**Candida albicans GCD6, Translation initiation factor eIF2B subunit epsilon**

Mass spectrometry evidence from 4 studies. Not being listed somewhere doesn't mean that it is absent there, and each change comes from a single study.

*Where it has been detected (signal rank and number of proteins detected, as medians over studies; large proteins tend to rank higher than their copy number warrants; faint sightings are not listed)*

• cultured cells	no. 1100 of 3600 (3 studies, 630 to 1200)
• bone marrow-derived macrophages (Mus musculus with Candida albicans)	no. 3800 of 9300 (1 study)

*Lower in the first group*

• Spider medium vs YNB minimal medium — Candida albicans SC5314 cells — 1.9x (n=4)